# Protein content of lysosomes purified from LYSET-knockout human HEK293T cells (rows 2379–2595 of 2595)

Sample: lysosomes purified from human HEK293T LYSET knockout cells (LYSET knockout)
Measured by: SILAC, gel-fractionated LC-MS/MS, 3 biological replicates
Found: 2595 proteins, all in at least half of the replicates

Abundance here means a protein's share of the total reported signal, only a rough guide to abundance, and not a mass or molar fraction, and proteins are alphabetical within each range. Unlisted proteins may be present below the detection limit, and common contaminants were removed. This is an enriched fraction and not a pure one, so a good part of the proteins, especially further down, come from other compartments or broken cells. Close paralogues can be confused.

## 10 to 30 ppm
{"gene": "BCAM", "protein name": "Basal cell adhesion molecule", "annotated in": "cell membrane"}
{"gene": "CEPT1", "protein name": "Choline/ethanolaminephosphotransferase 1", "annotated in": "endoplasmic reticulum and nucleus"}
{"gene": "EIF6", "protein name": "Eukaryotic translation initiation factor 6", "annotated in": "cytoplasm and nucleus"}
{"gene": "EMC7", "protein name": "Endoplasmic reticulum membrane protein complex subunit 7", "annotated in": "endoplasmic reticulum"}
{"gene": "ENO2", "protein name": "Gamma-enolase", "annotated in": "cytoplasm and cell membrane"}
{"gene": "HECTD1", "protein name": "E3 ubiquitin-protein ligase HECTD1", "annotated in": ""}
{"gene": "HNRNPL", "protein name": "Heterogeneous nuclear ribonucleoprotein L", "annotated in": "nucleus and nucleoplasm"}
{"gene": "HYDIN", "protein name": "Hydrocephalus-inducing protein homolog", "annotated in": "cell projection and cilium"}
{"gene": "KIF16B", "protein name": "Kinesin-like protein KIF16B", "annotated in": "cytoplasm and cytoskeleton"}
{"gene": "NOB1", "protein name": "RNA-binding protein NOB1", "annotated in": "nucleus"}
{"gene": "NOP56", "protein name": "Nucleolar protein 56", "annotated in": "nucleus and nucleolus"}
{"gene": "NTPCR", "protein name": "Cancer-related nucleoside-triphosphatase", "annotated in": ""}
{"gene": "RAB3GAP1", "protein name": "Rab3 GTPase-activating protein catalytic subunit", "annotated in": "cytoplasm and endoplasmic reticulum"}
{"gene": "SPAG9", "protein name": "C-Jun-amino-terminal kinase-interacting protein 4", "annotated in": "cytoplasm and perinuclear region"}
{"gene": "SPARC", "protein name": "SPARC", "annotated in": "secreted and extracellular space"}
{"gene": "WWP1", "protein name": "NEDD4-like E3 ubiquitin-protein ligase WWP1", "annotated in": "cytoplasm and cell membrane"}

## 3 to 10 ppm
{"symbol": "AARS2", "description": "Alanine--tRNA ligase, mitochondrial", "annotated in": "mitochondrion"}
{"symbol": "ACOX1", "description": "Peroxisomal acyl-coenzyme A oxidase 1", "annotated in": "peroxisome"}
{"symbol": "ADCY6", "description": "Adenylate cyclase type 6", "annotated in": "cell membrane and cell projection"}
{"symbol": "AIMP2", "description": "Aminoacyl tRNA synthase complex-interacting multifunctional protein 2", "annotated in": "cytoplasm and cytosol"}
{"symbol": "ALDH1L2", "description": "Mitochondrial 10-formyltetrahydrofolate dehydrogenase", "annotated in": "mitochondrion"}
{"symbol": "ANAPC7", "description": "Anaphase-promoting complex subunit 7", "annotated in": "cytoplasm and cytoskeleton"}
{"symbol": "ANKFY1", "description": "Rabankyrin-5", "annotated in": "cytoplasm and endosome membrane"}
{"symbol": "ARIH1", "description": "E3 ubiquitin-protein ligase ARIH1", "annotated in": "cytoplasm and nucleus"}
{"symbol": "ATAD1", "description": "Outer mitochondrial transmembrane helix translocase", "annotated in": "mitochondrion and peroxisome"}
{"symbol": "ATP1A2", "description": "Sodium/potassium-transporting ATPase subunit alpha-2", "annotated in": "membrane and cell membrane"}
{"symbol": "AXIN1", "description": "Axin-1", "annotated in": "cytoplasm and nucleus"}
{"symbol": "B4GALT7", "description": "Beta-1,4-galactosyltransferase 7", "annotated in": "Golgi"}
{"symbol": "BAIAP2L1", "description": "BAR/IMD domain-containing adapter protein 2-like 1", "annotated in": "cytoplasm and cytoskeleton"}
{"symbol": "BAZ1B", "description": "Tyrosine-protein kinase BAZ1B", "annotated in": "nucleus"}
{"symbol": "BCAT1", "description": "Branched-chain-amino-acid aminotransferase, cytosolic", "annotated in": "cytoplasm"}
{"symbol": "BCCIP", "description": "BRCA2 and CDKN1A-interacting protein", "annotated in": "nucleus and cytoplasm"}
{"symbol": "BCR", "description": "Breakpoint cluster region protein", "annotated in": "postsynaptic density and cell projection"}
{"symbol": "C17orf75", "description": "Protein Njmu-R1", "annotated in": "Golgi and cytoplasmic vesicle"}
{"symbol": "C2CD5", "description": "C2 domain-containing protein 5", "annotated in": "cytoplasmic vesicle membrane and cytoplasm"}
{"symbol": "C3orf80", "description": "Uncharacterized membrane protein C3orf80", "annotated in": "membrane"}
{"symbol": "CCNY", "description": "Cyclin-Y", "annotated in": "cell membrane and nucleus"}
{"symbol": "CD109", "description": "CD109 antigen", "annotated in": "cell membrane"}
{"symbol": "CD82", "description": "CD82 antigen", "annotated in": "cell membrane and cytoplasmic vesicle"}
{"symbol": "CENPE", "description": "Centromere-associated protein E", "annotated in": "chromosome and centromere"}
{"symbol": "CLASP2", "description": "CLIP-associating protein 2", "annotated in": "cytoplasm and cytoskeleton"}
{"symbol": "CNOT1", "description": "CCR4-NOT transcription complex subunit 1", "annotated in": "cytoplasm and p-body"}
{"symbol": "COG3", "description": "Conserved oligomeric Golgi complex subunit 3", "annotated in": "Golgi"}
{"symbol": "CYFIP2", "description": "Cytoplasmic FMR1-interacting protein 2", "annotated in": "cytoplasm and nucleus"}
{"symbol": "DNAJC13", "description": "DnaJ homolog subfamily C member 13", "annotated in": "early endosome and early endosome membrane"}
{"symbol": "DPP3", "description": "Dipeptidyl peptidase 3", "annotated in": "cytoplasm and cytosol"}
{"symbol": "DPP9", "description": "Dipeptidyl peptidase 9", "annotated in": "cytoplasm and cytosol"}
{"symbol": "DST", "description": "Dystonin", "annotated in": "cytoplasm and cytoskeleton"}
{"symbol": "ECSIT", "description": "Evolutionarily conserved signaling intermediate in Toll pathway, mitochondrial", "annotated in": "cytoplasm and nucleus"}
{"symbol": "EIF2B2", "description": "Translation initiation factor eIF2B subunit beta", "annotated in": "cytoplasm and cytosol"}
{"symbol": "EIF3C", "description": "Eukaryotic translation initiation factor 3 subunit C", "annotated in": "cytoplasm"}
{"symbol": "EIF5B", "description": "Eukaryotic translation initiation factor 5B", "annotated in": "cytoplasm"}
{"symbol": "ELAC2", "description": "Zinc phosphodiesterase ELAC protein 2", "annotated in": "mitochondrion and nucleus"}
{"symbol": "ERAP1", "description": "Endoplasmic reticulum aminopeptidase 1", "annotated in": "endoplasmic reticulum"}
{"symbol": "ERBB2", "description": "Receptor tyrosine-protein kinase erbB-2", "annotated in": "cell membrane and cell projection"}
{"symbol": "ERCC6L", "description": "DNA excision repair protein ERCC-6-like", "annotated in": "chromosome and centromere"}
{"symbol": "ETFDH", "description": "Electron transfer flavoprotein-ubiquinone oxidoreductase, mitochondrial", "annotated in": "mitochondrion"}
{"symbol": "FARP2", "description": "FERM, ARHGEF and pleckstrin domain-containing protein 2", "annotated in": ""}
{"symbol": "FASTKD2", "description": "FAST kinase domain-containing protein 2, mitochondrial", "annotated in": "mitochondrion"}
{"symbol": "FECH", "description": "Ferrochelatase, mitochondrial", "annotated in": "mitochondrion"}
{"symbol": "FLII", "description": "Protein flightless-1 homolog", "annotated in": "nucleus and cytoplasm"}
{"symbol": "FLRT3", "description": "Leucine-rich repeat transmembrane protein FLRT3", "annotated in": "cell membrane and presynaptic cell membrane"}
{"symbol": "FNDC3A", "description": "Fibronectin type-III domain-containing protein 3A", "annotated in": "Golgi"}
{"symbol": "GIGYF2", "description": "GRB10-interacting GYF protein 2", "annotated in": ""}
{"symbol": "GNPAT", "description": "Dihydroxyacetone phosphate acyltransferase", "annotated in": "peroxisome"}
{"symbol": "GOLGA2", "description": "Golgin subfamily A member 2", "annotated in": "Golgi and endoplasmic reticulum"}
{"symbol": "GOLT1B", "description": "Vesicle transport protein GOT1B", "annotated in": "Golgi"}
{"symbol": "GPHN", "description": "Gephyrin", "annotated in": "postsynaptic cell membrane and cell membrane"}
{"symbol": "GPR161", "description": "G-protein coupled receptor 161", "annotated in": "cell projection and cilium membrane"}
{"symbol": "GPSM1", "description": "G-protein-signaling modulator 1", "annotated in": "cytoplasm and cytosol"}
{"symbol": "HCFC1", "description": "Host cell factor 1", "annotated in": "cytoplasm and nucleus"}
{"symbol": "HDAC1", "description": "Histone deacetylase 1", "annotated in": "nucleus"}
{"symbol": "HEATR1", "description": "HEAT repeat-containing protein 1", "annotated in": "nucleus and nucleolus"}
{"symbol": "HIGD1A", "description": "HIG1 domain family member 1A, mitochondrial", "annotated in": "mitochondrion"}
{"symbol": "HIP1R", "description": "Huntingtin-interacting protein 1-related protein", "annotated in": "cytoplasm and perinuclear region"}
{"symbol": "HK2", "description": "Hexokinase-2", "annotated in": "mitochondrion and cytoplasm"}
{"symbol": "HLA-E", "description": "HLA class I histocompatibility antigen, alpha chain E", "annotated in": "cell membrane and Golgi"}
{"symbol": "HNRNPH3", "description": "Heterogeneous nuclear ribonucleoprotein H3", "annotated in": "nucleus"}
{"symbol": "HSPA14", "description": "Heat shock 70 kDa protein 14", "annotated in": "cytoplasm and cytosol"}
{"symbol": "ICMT", "description": "Protein-S-isoprenylcysteine O-methyltransferase", "annotated in": "endoplasmic reticulum"}
{"symbol": "IPO8", "description": "Importin-8", "annotated in": "cytoplasm and nucleus"}
{"symbol": "ISYNA1", "description": "Inositol-3-phosphate synthase 1", "annotated in": "cytoplasm"}
{"symbol": "JAG2", "description": "Protein jagged-2", "annotated in": "membrane"}
{"symbol": "JMY", "description": "Junction-mediating and -regulatory protein", "annotated in": "nucleus and cytoplasmic vesicle"}
{"symbol": "KCNJ4", "description": "Inward rectifier potassium channel 4", "annotated in": "cell membrane and postsynaptic cell membrane"}
{"symbol": "KIF11", "description": "Kinesin-like protein KIF11", "annotated in": "cytoplasm and cytoskeleton"}
{"symbol": "KIF20B", "description": "Kinesin-like protein KIF20B", "annotated in": "nucleus and cytoplasm"}
{"symbol": "KIF7", "description": "Kinesin-like protein KIF7", "annotated in": "cell projection and cilium"}
{"symbol": "KLHL13", "description": "Kelch-like protein 13", "annotated in": ""}
{"symbol": "L2HGDH", "description": "L-2-hydroxyglutarate dehydrogenase, mitochondrial", "annotated in": "mitochondrion"}
{"symbol": "LAMB2", "description": "Laminin subunit beta-2", "annotated in": "secreted and extracellular space"}
{"symbol": "LNPK", "description": "Endoplasmic reticulum junction formation protein lunapark", "annotated in": "endoplasmic reticulum"}
{"symbol": "LRBA", "description": "Lipopolysaccharide-responsive and beige-like anchor protein", "annotated in": "cell membrane and endoplasmic reticulum"}
{"symbol": "LRP3", "description": "Low-density lipoprotein receptor-related protein 3", "annotated in": "membrane and coated pit"}
{"symbol": "LRRC1", "description": "Leucine-rich repeat-containing protein 1", "annotated in": "cytoplasm and membrane"}
{"symbol": "MAN2A2", "description": "Alpha-mannosidase 2x", "annotated in": "Golgi"}
{"symbol": "MANBA", "description": "Beta-mannosidase", "annotated in": "lysosome"}
{"symbol": "MANEAL", "description": "Glycoprotein endo-alpha-1,2-mannosidase-like protein", "annotated in": "Golgi"}
{"symbol": "MAP1B", "description": "Microtubule-associated protein 1B", "annotated in": "cytoplasm and cytoskeleton"}
{"symbol": "MAP3K7", "description": "Mitogen-activated protein kinase kinase kinase 7", "annotated in": "cytoplasm and cell membrane"}
{"symbol": "MAP4", "description": "Microtubule-associated protein 4", "annotated in": "cytoplasm and cytoskeleton"}
{"symbol": "MEGF8", "description": "Multiple epidermal growth factor-like domains protein 8", "annotated in": "membrane"}
{"symbol": "MFN1", "description": "Mitofusin-1", "annotated in": "mitochondrion and cytoplasm"}
{"symbol": "MICAL3", "description": "[F-actin]-monooxygenase MICAL3", "annotated in": "cytoplasm and cell cortex"}
{"symbol": "MMUT", "description": "Methylmalonyl-CoA mutase, mitochondrial", "annotated in": "mitochondrion and cytoplasm"}
{"symbol": "MRPL41", "description": "Large ribosomal subunit protein mL41", "annotated in": "mitochondrion"}
{"symbol": "MRPL49", "description": "Large ribosomal subunit protein mL49", "annotated in": "mitochondrion"}
{"symbol": "MRPS2", "description": "Small ribosomal subunit protein uS2m", "annotated in": "mitochondrion"}
{"symbol": "MTR", "description": "Methionine synthase", "annotated in": "cytoplasm"}
{"symbol": "NAA50", "description": "N-alpha-acetyltransferase 50", "annotated in": "cytoplasm and nucleus"}
{"symbol": "NDUFAF3", "description": "NADH dehydrogenase [ubiquinone] 1 alpha subcomplex assembly factor 3", "annotated in": "nucleus and mitochondrion"}
{"symbol": "NEU3", "description": "Sialidase-3", "annotated in": "cell membrane and membrane"}
{"symbol": "NLN", "description": "Neurolysin, mitochondrial", "annotated in": "mitochondrion and cytoplasm"}
{"symbol": "NPDC1", "description": "Neural proliferation differentiation and control protein 1", "annotated in": "membrane"}
{"symbol": "NRDC", "description": "Nardilysin", "annotated in": "mitochondrion and cell projection"}
{"symbol": "NUP107", "description": "Nuclear pore complex protein Nup107", "annotated in": "nucleus and nuclear pore complex"}
{"symbol": "NUP188", "description": "Nucleoporin NUP188", "annotated in": "nucleus and nuclear pore complex"}
{"symbol": "NUP35", "description": "Nucleoporin NUP35", "annotated in": "nucleus and nuclear pore complex"}
{"symbol": "NUP88", "description": "Nuclear pore complex protein Nup88", "annotated in": "nucleus and nuclear pore complex"}
{"symbol": "OCRL", "description": "Inositol polyphosphate 5-phosphatase OCRL", "annotated in": "cytoplasmic vesicle and phagosome membrane"}
{"symbol": "OGDH", "description": "2-oxoglutarate dehydrogenase complex component E1", "annotated in": "mitochondrion and nucleus"}
{"symbol": "PCDH19", "description": "Protocadherin-19", "annotated in": "cell membrane"}
{"symbol": "PDS5A", "description": "Sister chromatid cohesion protein PDS5 homolog A", "annotated in": "nucleus"}
{"symbol": "PELO", "description": "Protein pelota homolog", "annotated in": "cytoplasm"}
{"symbol": "PIEZO1", "description": "Piezo-type mechanosensitive ion channel component 1", "annotated in": "endoplasmic reticulum and cell membrane"}
{"symbol": "PIGG", "description": "GPI ethanolamine phosphate transferase 2, catalytic subunit", "annotated in": "endoplasmic reticulum"}
{"symbol": "PLAA", "description": "Phospholipase A-2-activating protein", "annotated in": "nucleus and cytoplasm"}
{"symbol": "PLEKHA7", "description": "Pleckstrin homology domain-containing family A member 7", "annotated in": "cell junction and adherens junction"}
{"symbol": "PLS1", "description": "Plastin-1", "annotated in": "cytoplasm and cell projection"}
{"symbol": "PNPLA6", "description": "Patatin-like phospholipase domain-containing protein 6", "annotated in": "endoplasmic reticulum"}
{"symbol": "POLRMT", "description": "DNA-directed RNA polymerase, mitochondrial", "annotated in": "mitochondrion"}
{"symbol": "PPFIA1", "description": "Liprin-alpha-1", "annotated in": "cytoplasm and cell cortex"}
{"symbol": "PRR7", "description": "Proline-rich protein 7", "annotated in": "cell membrane and postsynaptic cell membrane"}
{"symbol": "PSMD7", "description": "26S proteasome non-ATPase regulatory subunit 7", "annotated in": ""}
{"symbol": "PSMD9", "description": "26S proteasome non-ATPase regulatory subunit 9", "annotated in": ""}
{"symbol": "PSME1", "description": "Proteasome activator complex subunit 1", "annotated in": ""}
{"symbol": "PTPN13", "description": "Tyrosine-protein phosphatase non-receptor type 13", "annotated in": "cytoplasm and cytoskeleton"}
{"symbol": "PUF60", "description": "Poly(U)-binding-splicing factor PUF60", "annotated in": "nucleus"}
{"symbol": "RABGAP1", "description": "Rab GTPase-activating protein 1", "annotated in": "cytoplasm and cytosol"}
{"symbol": "RBM39", "description": "RNA-binding protein 39", "annotated in": "nucleus"}
{"symbol": "RECQL", "description": "ATP-dependent DNA helicase Q1", "annotated in": "nucleus"}
{"symbol": "RELA", "description": "Transcription factor p65", "annotated in": "nucleus and cytoplasm"}
{"symbol": "RGS17", "description": "Regulator of G-protein signaling 17", "annotated in": "membrane and synapse"}
{"symbol": "RIF1", "description": "Telomere-associated protein RIF1", "annotated in": "nucleus and chromosome"}
{"symbol": "RNPEP", "description": "Aminopeptidase B", "annotated in": "secreted"}
{"symbol": "RTCA", "description": "RNA 3'-terminal phosphate cyclase", "annotated in": "nucleus and nucleoplasm"}
{"symbol": "SCFD2", "description": "Sec1 family domain-containing protein 2", "annotated in": ""}
{"symbol": "SEC24C", "description": "Protein transport protein Sec24C", "annotated in": "cytoplasmic vesicle and copii-coated vesicle membrane"}
{"symbol": "SFN", "description": "14-3-3 protein sigma", "annotated in": "cytoplasm and nucleus"}
{"symbol": "SHCBP1", "description": "SHC SH2 domain-binding protein 1", "annotated in": "midbody and cytoplasm"}
{"symbol": "SLC1A1", "description": "Excitatory amino acid transporter 3", "annotated in": "cell membrane and apical cell membrane"}
{"symbol": "SLC2A13", "description": "Proton myo-inositol cotransporter", "annotated in": "cell membrane"}
{"symbol": "SLC35A1", "description": "CMP-sialic acid transporter", "annotated in": "Golgi"}
{"symbol": "SMARCA4", "description": "SWI/SNF-related matrix-associated actin-dependent regulator of chromatin subfamily A member 4", "annotated in": "nucleus"}
{"symbol": "SNRNP200", "description": "U5 small nuclear ribonucleoprotein 200 kDa helicase", "annotated in": "nucleus"}
{"symbol": "SORL1", "description": "Sortilin-related receptor", "annotated in": "Golgi and endosome membrane"}
{"symbol": "SPAST", "description": "Spastin", "annotated in": ""}
{"symbol": "SPG11", "description": "Spatacsin", "annotated in": "cytoplasm and cytosol"}
{"symbol": "STAG2", "description": "Cohesin subunit SA-2", "annotated in": "nucleus and chromosome"}
{"symbol": "STXBP5", "description": "Syntaxin-binding protein 5", "annotated in": "cytoplasm and cell membrane"}
{"symbol": "TAOK1", "description": "Serine/threonine-protein kinase TAO1", "annotated in": "cytoplasm"}
{"symbol": "TAOK2", "description": "Serine/threonine-protein kinase TAO2", "annotated in": "cytoplasmic vesicle membrane and cytoplasm"}
{"symbol": "TBC1D10B", "description": "TBC1 domain family member 10B", "annotated in": "cytoplasm and cell membrane"}
{"symbol": "TBC1D17", "description": "TBC1 domain family member 17", "annotated in": "cytoplasmic vesicle and autophagosome"}
{"symbol": "TBC1D4", "description": "TBC1 domain family member 4", "annotated in": "cytoplasm"}
{"symbol": "TBC1D5", "description": "TBC1 domain family member 5", "annotated in": "endosome membrane and cytoplasmic vesicle"}
{"symbol": "TBC1D9B", "description": "TBC1 domain family member 9B", "annotated in": "membrane"}
{"symbol": "TCIRG1", "description": "V-type proton ATPase 116 kDa subunit a 3", "annotated in": "membrane"}
{"symbol": "TCOF1", "description": "Treacle protein", "annotated in": "nucleus and nucleolus"}
{"symbol": "TENM3", "description": "Teneurin-3", "annotated in": "cell membrane and cell projection"}
{"symbol": "THOC6", "description": "THO complex subunit 6", "annotated in": "nucleus"}
{"symbol": "TMEM131", "description": "Transmembrane protein 131", "annotated in": "membrane"}
{"symbol": "TMEM147", "description": "BOS complex subunit TMEM147", "annotated in": "endoplasmic reticulum and nucleus"}
{"symbol": "TMEM67", "description": "Meckelin", "annotated in": "cell membrane and endoplasmic reticulum"}
{"symbol": "TMEM98", "description": "Transmembrane protein 98", "annotated in": "cell membrane and secreted"}
{"symbol": "TNPO3", "description": "Transportin-3", "annotated in": "nucleus and cytoplasm"}
{"symbol": "TP53BP2", "description": "Apoptosis-stimulating of p53 protein 2", "annotated in": "cytoplasm and perinuclear region"}
{"symbol": "TPCN1", "description": "Two pore channel protein 1", "annotated in": "lysosome and endosome membrane"}
{"symbol": "TRIP12", "description": "E3 ubiquitin-protein ligase TRIP12", "annotated in": "nucleus and nucleoplasm"}
{"symbol": "TRPM4", "description": "Transient receptor potential cation channel subfamily M member 4", "annotated in": "cell membrane and endoplasmic reticulum"}
{"symbol": "TRPM7", "description": "Transient receptor potential cation channel subfamily M member 7", "annotated in": "cell membrane and cytoplasmic vesicle membrane"}
{"symbol": "TUBB3", "description": "Tubulin beta-3 chain", "annotated in": "cytoplasm and cytoskeleton"}
{"symbol": "UBAP2L", "description": "Ubiquitin-associated protein 2-like", "annotated in": "nucleus and chromosome"}
{"symbol": "UBE4A", "description": "Ubiquitin conjugation factor E4 A", "annotated in": "cytoplasm"}
{"symbol": "UBP1", "description": "Upstream-binding protein 1", "annotated in": "nucleus"}
{"symbol": "UGDH", "description": "UDP-glucose 6-dehydrogenase", "annotated in": ""}
{"symbol": "UGGT2", "description": "UDP-glucose:glycoprotein glucosyltransferase 2", "annotated in": "endoplasmic reticulum"}
{"symbol": "ULK1", "description": "Serine/threonine-protein kinase ULK1", "annotated in": "cytoplasm and cytosol"}
{"symbol": "UPF3B", "description": "Regulator of nonsense transcripts 3B", "annotated in": "nucleus and cytoplasm"}
{"symbol": "USP24", "description": "Ubiquitin carboxyl-terminal hydrolase 24", "annotated in": ""}
{"symbol": "UTRN", "description": "Utrophin", "annotated in": "postsynaptic cell membrane and cytoplasm"}
{"symbol": "VASN", "description": "Vasorin", "annotated in": "membrane and secreted"}
{"symbol": "VPS11", "description": "Vacuolar protein sorting-associated protein 11 homolog", "annotated in": "endosome and late endosome membrane"}
{"symbol": "VPS13A", "description": "Intermembrane lipid transfer protein VPS13A", "annotated in": "mitochondrion and endoplasmic reticulum"}
{"symbol": "VPS18", "description": "Vacuolar protein sorting-associated protein 18 homolog", "annotated in": "late endosome membrane and lysosome"}
{"symbol": "VPS53", "description": "Vacuolar protein sorting-associated protein 53 homolog", "annotated in": "Golgi and endosome membrane"}
{"symbol": "WASHC5", "description": "WASH complex subunit 5", "annotated in": "cytoplasm and cytosol"}
{"symbol": "WDR11", "description": "WD repeat-containing protein 11", "annotated in": "cytoplasm and cytoskeleton"}
{"symbol": "YTHDC2", "description": "3'-5' RNA helicase YTHDC2", "annotated in": "cytoplasm and perinuclear region"}
{"symbol": "ZDHHC8", "description": "Palmitoyltransferase ZDHHC8", "annotated in": "Golgi and mitochondrion"}
{"symbol": "ZPR1", "description": "Zinc finger protein ZPR1", "annotated in": "nucleus and nucleolus"}

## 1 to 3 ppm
{"symbol": "AGL", "protein name": "Glycogen debranching enzyme", "annotated in": "cytoplasm"}
{"symbol": "ATG2A", "protein name": "Autophagy-related protein 2 homolog A", "annotated in": "preautophagosomal structure membrane and lipid droplet"}
{"symbol": "BIRC6", "protein name": "Dual E2 ubiquitin-conjugating enzyme/E3 ubiquitin-protein ligase BIRC6", "annotated in": "Golgi and endosome"}
{"symbol": "DIAPH1", "protein name": "Protein diaphanous homolog 1", "annotated in": "cell membrane and cell projection"}
{"symbol": "EEA1", "protein name": "Early endosome antigen 1", "annotated in": "cytoplasm and early endosome membrane"}
{"symbol": "FAM169A", "protein name": "Soluble lamin-associated protein of 75 kDa", "annotated in": "nucleus"}
{"symbol": "PIGU", "protein name": "GPI-anchor transamidase component PIGU", "annotated in": "endoplasmic reticulum"}
{"symbol": "PPM1B", "protein name": "Protein phosphatase 1B", "annotated in": "cytoplasm and cytosol"}
{"symbol": "PPP6R3", "protein name": "Serine/threonine-protein phosphatase 6 regulatory subunit 3", "annotated in": "cytoplasm and nucleus"}
{"symbol": "SEC24A", "protein name": "Protein transport protein Sec24A", "annotated in": "cytoplasmic vesicle and copii-coated vesicle membrane"}
{"symbol": "SEC24B", "protein name": "Protein transport protein Sec24B", "annotated in": "cytoplasmic vesicle and copii-coated vesicle membrane"}
{"symbol": "SLC8A1", "protein name": "Sodium/calcium exchanger 1", "annotated in": "cell membrane"}
{"symbol": "TMEM94", "protein name": "Transmembrane protein 94", "annotated in": "endoplasmic reticulum"}
{"symbol": "WDR44", "protein name": "WD repeat-containing protein 44", "annotated in": "cytoplasm and cytosol"}
{"symbol": "WDR81", "protein name": "WD repeat-containing protein 81", "annotated in": "early endosome membrane and late endosome membrane"}

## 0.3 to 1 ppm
{"gene": "HTT", "protein name": "Huntingtin", "annotated in": "cytoplasm and nucleus"}